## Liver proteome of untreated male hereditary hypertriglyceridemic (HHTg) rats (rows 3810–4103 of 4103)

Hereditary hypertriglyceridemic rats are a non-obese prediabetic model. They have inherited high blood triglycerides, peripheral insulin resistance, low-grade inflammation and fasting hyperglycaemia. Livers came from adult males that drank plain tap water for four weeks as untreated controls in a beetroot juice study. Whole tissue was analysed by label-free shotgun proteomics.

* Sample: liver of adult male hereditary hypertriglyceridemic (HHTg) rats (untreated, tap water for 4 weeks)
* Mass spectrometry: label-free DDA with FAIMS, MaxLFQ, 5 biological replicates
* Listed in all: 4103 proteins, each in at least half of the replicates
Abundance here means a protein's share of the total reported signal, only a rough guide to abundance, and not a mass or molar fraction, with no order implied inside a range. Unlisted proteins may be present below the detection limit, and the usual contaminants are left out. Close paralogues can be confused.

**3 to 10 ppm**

| gene | protein |
| --- | --- |
| 2510039O18Rikl | RIKEN cDNA 2510039O18 gene like |
| A0A0G2JSV6 |  |
| A0A0G2JZU8 |  |
| A0A0G2K1U9 |  |
| A0A0G2K5T9 |  |
| AABR07034730.3 | Ig-like domain-containing protein |
| Aars2 | Alanine--tRNA ligase, mitochondrial |
| Acap2 | Arf-GAP with coiled-coil, ANK repeat and PH domain-containing protein 2 |
| Afg3l1 | AFG3 (ATPase family gene 3)-like 1 |
| Ago2 | Protein argonaute-2 |
| Akap2 | A-kinase anchor protein 2 |
| Alg13 | UDP-N-acetylglucosamine transferase subunit ALG13 |
| Angptl6 | Angiopoietin-like 6 |
| Ankle2 | Ankyrin repeat and LEM domain-containing protein 2 |
| Ankrd44 | Ankyrin repeat domain 44 |
| Ap3s1 | Adaptor related protein complex 3 subunit sigma 1 |
| Ap3s2 | Adaptor related protein complex 3 subunit sigma 2 |
| Apof | Apolipoprotein F |
| Apol7al1 | Apolipoprotein L 7a like 1 |
| Appl1 | Adaptor protein, phosphotyrosine interacting with PH domain and leucine zipper 1 |
| Arhgef18 | Rho/Rac guanine nucleotide exchange factor 18 |
| Arih2 | E3 ubiquitin-protein ligase ARIH2 |
| Ate1 | Arginyl-tRNA--protein transferase 1 |
| Atg2b | Autophagy related 2B |
| Atg7 | Ubiquitin-like modifier-activating enzyme ATG7 |
| Atrn | Attractin |
| B3gat3 | Galactosylgalactosylxylosylprotein 3-beta-glucuronosyltransferase |
| Bcas2 | Pre-mRNA-splicing factor SPF27 |
| Bloc1s4 | Biogenesis of lysosomal organelles complex 1 subunit 4 |
| Btd | Biotinidase |
| C1galt1c1 | C1GALT1-specific chaperone 1 |
| C1r | Complement C1r subcomponent |
| Camk2d/Camk2g/Camk2b | Calcium/calmodulin-dependent protein kinase type II subunit delta |
| Cant1 | Soluble calcium-activated nucleotidase 1 |
| Casp1 | Caspase-1 |
| Cbx3 | Chromobox 3 |
| Ccdc50 | Coiled-coil domain-containing protein 50 |
| Ccnk | Cyclin-K |
| Cdk12 | Cyclin-dependent kinase 12 |
| Cdk9 | Cyclin-dependent kinase 9 |
| Cfhr2 | Complement factor H-related 2 |
| Coa7 | Cytochrome c oxidase assembly factor 7 |
| Cobl | Protein cordon-bleu |
| Cpsf3 | Cleavage and polyadenylation specific factor 3 |
| Csnk1g1/Csnk1g2/Csnk1g3 | Casein kinase I isoform gamma-1 |
| Cstf2t |  |
| Ctcf | Transcriptional repressor CTCF |
| Ctr9 | RNA polymerase-associated protein CTR9 homolog |
| Daam1 | Dishevelled associated activator of morphogenesis 1 |
| Dap | Death-associated protein 1 |
| Dctn4 | Dynactin subunit 4 |
| Dhx36 | ATP-dependent DNA/RNA helicase DHX36 |
| Dhx37 | DEAH-box helicase 37 |
| Dhx38 | RNA helicase |
| Dmd | Dystrophin |
| Dnajb4 | DnaJ heat shock protein family (Hsp40) member B4 |
| Dock8 | Dedicator of cytokinesis 8 |
| Dpy19l1 | Protein C-mannosyl-transferase DPY19L1 |
| Edc3 | Enhancer of mRNA-decapping protein 3 |
| Eepd1 | Endonuclease/exonuclease/phosphatase family domain-containing protein 1 |
| Eif2b1 | Translation initiation factor eIF2B subunit alpha |
| Eml3 | Echinoderm microtubule-associated protein-like 3 |
| ENSRNOG00000071026 | Ig-like domain-containing protein |
| Esrra/Esrrb | Steroid hormone receptor ERR1 |
| Exoc3 | Exocyst complex component 3 |
| Exoc7 | Exocyst complex component 7 |
| Exosc10 | Exosome complex component 10 |
| Exosc3 | Ribosomal RNA-processing protein 40 |
| Fam50a | Family with sequence similarity 50, member A |
| Fastkd2 | FAST kinase domain-containing protein 2, mitochondrial |
| Fbxw5 | F-box/WD repeat-containing protein 5 |
| Fcn1 | Ficolin-1 |
| Fmr1 | Fragile X messenger ribonucleoprotein 1 |
| Fndc3b | Fibronectin type III domain containing 3B |
| Fuca2 | Plasma alpha-L-fucosidase |
| Galnt1 | Polypeptide N-acetylgalactosaminyltransferase 1 |
| Gatad2b | GATA zinc finger domain containing 2B |
| Ggact | Gamma-glutamylaminecyclotransferase |
| Ggh | Gamma-glutamyl hydrolase |
| Gipc1 | PDZ domain-containing protein GIPC1 |
| Golt1a | Golgi transport 1A |
| Gorasp1 | Golgi reassembly-stacking protein 1 |
| Gtf2f1 | General transcription factor IIF subunit 1 |
| Gtf2h2 | General transcription factor IIH subunit 2 |
| Gzma | Granzyme A |
| Helz2 | 3'-5' exoribonuclease HELZ2 |
| Hip1 | Huntingtin interacting protein 1 |
| Hk1 | Hexokinase-1 |
| Hypk |  |
| Ibtk | Inhibitor of Bruton tyrosine kinase |
| Igf2r | Cation-independent mannose-6-phosphate receptor |
| Igh-6-ps1 | Immunoglobulin heavy chain 6, pseudogene 1 |
| Ighmbp2 | DNA-binding protein SMUBP-2 |
| Ilkap | Integrin-linked kinase-associated serine/threonine phosphatase 2C |
| Ipo11 |  |
| Iws1 | Protein IWS1 homolog |
| Kank1 | KN motif and ankyrin repeat domains 1 |
| Kcmf1 | E3 ubiquitin-protein ligase KCMF1 |
| Klhdc4 | Kelch domain containing 4 |
| Lamc1 | Laminin subunit gamma-1 |
| Lcmt1 | Leucine carboxyl methyltransferase 1 |
| Lgals8 | Galectin-8 |
| Lin7c | Protein lin-7 homolog C |
| Lsp1 | Lymphocyte specific 1, isoform CRA_a |
| M0RAZ1 |  |
| Magi1 | Membrane-associated guanylate kinase, WW and PDZ domain-containing protein 1 |
| Magix | PDZ domain-containing protein MAGIX |
| Map7d1 | MAP7 domain containing 1 |
| Mdga1 | MAM domain-containing glycosylphosphatidylinositol anchor protein 1 |
| Mecp2 | Methyl-CpG-binding protein 2 |
| Metap1d | Methionine aminopeptidase 1 |
| Mgam | Maltase-glucoamylase 2 |
| Mindy3 | Ubiquitin carboxyl-terminal hydrolase MINDY |
| Mlx | Max-like protein X |
| Mob1a | MOB kinase activator 1A |
| Mpo | Myeloperoxidase |
| Mrpl19 | Large ribosomal subunit protein bL19m |
| Mrpl34 | Ribosomal protein L34 |
| Mrps15 | Small ribosomal subunit protein uS15m |
| Mrps21 | Mitochondrial ribosomal protein S21 |
| Mrps25 | Small ribosomal subunit protein mS25 |
| Mrps33 | Small ribosomal subunit protein mS33 |
| Myadm | Myeloid-associated differentiation marker |
| Myef2 | Myelin expression factor 2 |
| Myo9b | Unconventional myosin-IXb |
| Naa25 | N-alpha-acetyltransferase 25, NatB auxiliary subunit |
| Naa35 | N-alpha-acetyltransferase 35, NatC auxiliary subunit |
| Nfyc | Nuclear transcription factor Y subunit gamma |
| Ngef | Ephexin-1 |
| Ngp | Neutrophilic granule protein |
| Nhlrc3 | NHL repeat containing 3 |
| Nipsnap2 | Glioblastoma amplified sequence |
| Npl | N-acetylneuraminate lyase |
| Nudt12 | NAD-capped RNA hydrolase NUDT12 |
| Nup210 | Nuclear pore membrane glycoprotein 210 |
| Nxf1 | Nuclear RNA export factor 1 |
| Pank4 | 4'-phosphopantetheine phosphatase |
| Papss1 | Bifunctional 3'-phosphoadenosine 5'-phosphosulfate synthase 1 |
| Parp4 |  |
| Pawr | PRKC apoptosis WT1 regulator protein |
| Pdcl3 | Phosducin-like protein 3 |
| Pde4dip | Myomegalin |
| Pdxp | Chronophin |
| Pelo | Protein pelota homolog |
| Phf11 | PHD finger protein 11 |
| Pip4k2b/Pip4k2a | Phosphatidylinositol 5-phosphate 4-kinase type-2 beta |
| Pkn1 | Serine/threonine-protein kinase N1 |
| Pkn2 | Serine/threonine-protein kinase N2 |
| Plcb1 | 1-phosphatidylinositol 4,5-bisphosphate phosphodiesterase beta-1 |
| Plekhf2 | Pleckstrin homology domain-containing family F member 2 |
| Plod3 | Multifunctional procollagen lysine hydroxylase and glycosyltransferase LH3 |
| Poglut3 | Protein O-glucosyltransferase 3 |
| Ppp1r11 | E3 ubiquitin-protein ligase PPP1R11 |
| Ppp1r12a | Protein phosphatase 1 regulatory subunit 12A |
| Prkcd | Protein kinase C delta type |
| Procr | Endothelial protein C receptor |
| Pros1 | Vitamin K-dependent protein S |
| Prox1 | Prospero homeobox 1 |
| Prrc2a | Protein PRRC2A |
| Psmd10 | 26S proteasome non-ATPase regulatory subunit 10 |
| Pten | Phosphatidylinositol 3,4,5-trisphosphate 3-phosphatase and dual-specificity protein phosphatase PTEN |
| Ptprs | Receptor-type tyrosine-protein phosphatase S |
| Rab32 |  |
| Rae1 | mRNA export factor |
| Ranbp10 | RAN binding protein 10 |
| Rars2 | Probable arginine--tRNA ligase, mitochondrial |
| Rbm4b | RNA-binding protein 4B |
| Riox2 | Ribosomal oxygenase 2 |
| Rnf31 | RBR-type E3 ubiquitin transferase |
| Rngtt | mRNA-capping enzyme |
| Rpap3 | RNA polymerase II-associated protein 3 |
| Rpf2 | Ribosome production factor 2 homolog |
| Rpp25l |  |
| Rpp30 | Ribonuclease P/MRP subunit p30 |
| Rptor | Regulatory associated protein of MTOR, complex 1 |
| Rraga/RragB | Ras-related GTP-binding protein A |
| RT1-CE5 | MHC class Ib antigen |
| S100a4 | Protein S100-A4 |
| Sap18 | Histone deacetylase complex subunit SAP18 |
| Scaf4/Scaf8 | SR-related and CTD-associated factor 4 |
| Sec11c | Signal peptidase complex catalytic subunit SEC11C |
| Sec61a2 | SEC61 translocon subunit alpha 2 |
| Sema4g | Semaphorin-4G |
| Septin8 | Septin-8 |
| Sh3glb2 | Endophilin-B2 |
| Skap2 | Src kinase-associated phosphoprotein 2 |
| Slc2a5 | Solute carrier family 2, facilitated glucose transporter member 5 |
| Slc30a7 | Zinc transporter 7 |
| Slc6a13 | Sodium- and chloride-dependent GABA transporter 2 |
| Smarca2 | SWI/SNF related, matrix associated, actin dependent regulator of chromatin, subfamily a, member 2 |
| Smg6 | Telomerase-binding protein EST1A |
| Sms | Spermine synthase |
| Snap29 | Synaptosomal-associated protein 29 |
| Sntb2 | Beta-2-syntrophin |
| Sparc | SPARC |
| Spart | Spartin |
| Spg21 | Maspardin |
| Sptlc1 | Serine palmitoyltransferase 1 |
| Stim2 | Stromal interaction molecule 2 |
| Strip1 | Striatin-interacting protein 1 |
| Sumf1 | Formylglycine-generating enzyme |
| Sun2 | Sad1 and UNC84 domain containing 2 |
| Taf6 | Transcription initiation factor TFIID subunit 6 |
| Tapt1 |  |
| Tcf25 | Transcription factor 25 |
| Tfip11 | Tuftelin-interacting protein 11 |
| Tgfb1i1 | Transforming growth factor beta-1-induced transcript 1 protein |
| Tgfbr2 | TGF-beta receptor type-2 |
| Them6 | Protein THEM6 |
| Thoc7 | THO complex subunit 7 |
| Timm10b | Mitochondrial import inner membrane translocase subunit Tim10 B |
| Tiprl | TIP41-like protein |
| Tmem209 | Transmembrane protein 209 |
| Tmf1 | TATA element modulatory factor 1 |
| Tmprss6 | Transmembrane protease serine 6 |
| Triobp | TRIO and F-actin binding protein |
| Trip4 | Thyroid hormone receptor interactor 4 |
| Tssc4 | U5 small nuclear ribonucleoprotein TSSC4 |
| Tubb3 | Tubulin beta-3 chain |
| Txlna | Taxilin alpha |
| Ubxn6 | UBX domain protein 6 |
| Ubxn7 | UBX domain-containing protein 7 |
| Ugt1a3 | UDP-glucuronosyltransferase 1A3 |
| Upf3b | UPF3B, regulator of nonsense mediated mRNA decay |
| Uros | Uroporphyrinogen III synthase |
| Usp19 | Ubiquitin carboxyl-terminal hydrolase 19 |
| Usp8 | Ubiquitin carboxyl-terminal hydrolase |
| Utp14a | UTP14A small subunit processome component |
| Vamp5 | Vesicle-associated membrane protein 5 |
| Vars2 | Valine--tRNA ligase, mitochondrial |
| Vav1 | Proto-oncogene vav |
| Vnn1 | Pantetheinase |
| Vps18 | Vacuolar protein sorting-associated protein 18 homolog |
| Vps33a | Vacuolar protein sorting-associated protein 33A |
| Vps33b | Vacuolar protein sorting-associated protein 33B |
| Vps37a |  |
| Vps37b | VPS37B subunit of ESCRT-I |
| Vps39 | VPS39 subunit of HOPS complex |
| Vps50 | Syndetin |
| Wdr18 | WD repeat-containing protein 18 |
| Wipi1 | WD repeat domain phosphoinositide-interacting protein 1 |
| Xab2 | Pre-mRNA-splicing factor SYF1 |
| Zfp326 | DBIRD complex subunit ZNF326 |
| Zhx3 | Zinc fingers and homeoboxes protein 3 |
| Zzef1 | Zinc finger ZZ-type and EF-hand domain containing 1 |

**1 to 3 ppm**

| symbol | protein name |
| --- | --- |
| Aacs | Acetoacetyl-CoA synthetase |
| Adamts5 | A disintegrin and metalloproteinase with thrombospondin motifs 5 |
| Add3 | Gamma-adducin |
| Amdhd2 | N-acetylglucosamine-6-phosphate deacetylase |
| Aoc3 | Amine oxidase [copper-containing] 3 |
| Armc8 | Armadillo repeat-containing protein 8 |
| Atp2c1 | Calcium-transporting ATPase type 2C member 1 |
| Babam1 | BRISC and BRCA1-A complex member 1 |
| Brix1 | Ribosome biogenesis protein BRX1 homolog |
| C19h1orf198 | Similar to human chromosome 1 open reading frame 198 |
| Cab39l | Calcium binding protein 39-like |
| Cdkl1/Cdkl2/Cdkl3/… | Cyclin-dependent kinase-like 1 |
| Commd8 | COMM domain containing 8 |
| Ctps1 | CTP synthase |
| Dctn5 | Dynactin subunit 5 |
| Dock4 | Dedicator of cytokinesis 4 |
| Dxo | Decapping and exoribonuclease protein |
| Fabp3 | Fatty acid-binding protein, heart |
| Fam20a | FAM20A, golgi associated secretory pathway pseudokinase |
| Fbxo21 | F-box protein 21 |
| Fpgs | Folylpolyglutamate synthase |
| Gatc | Glutamyl-tRNA(Gln) amidotransferase subunit C, mitochondrial |
| Gatm | Glycine amidinotransferase, mitochondrial |
| Gid8 |  |
| Golm1 | Golgi membrane protein 1 |
| Gtf2b | Transcription initiation factor IIB |
| Ints9 | Integrator complex subunit 9 |
| Lars2 | leucine--tRNA ligase |
| Marcksl1 | MARCKS-related protein |
| Mrpl30 | Large ribosomal subunit protein uL30m |
| Mrps18b | Small ribosomal subunit protein mS40 |
| Myo1g | Myosin IG |
| Ptprc | Receptor-type tyrosine-protein phosphatase C |
| Rpl7-ps3 | Ab2-073 |
| Sdc4 | Syndecan-4 |
| Setd6 | N-lysine methyltransferase SETD6 |
| Slc6a9 | Sodium- and chloride-dependent glycine transporter 1 |
| Smarcc1 | SWI/SNF related, matrix associated, actin dependent regulator of chromatin, subfamily c, member 1 |
| Tbc1d22a | TBC1 domain family, member 22a |
| Tnc | Tenascin |
| Tnrc6b | Trinucleotide repeat containing adaptor 6B |
| Trio | Triple functional domain protein |
| Trip10 | Cdc42-interacting protein 4 |
| Tsku | Tsukushi |
| Wdr48 | WD repeat-containing protein 48 |
| Wwp1 | E3 ubiquitin-protein ligase |
| Zc3h11a | Uncharacterized protein |

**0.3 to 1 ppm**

| gene name | name |
| --- | --- |
| Ephx2 | Bifunctional epoxide hydrolase 2 |

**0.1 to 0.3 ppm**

| gene | protein |
| --- | --- |
| Ugt2b | UDP-glucuronosyltransferase 2B2 |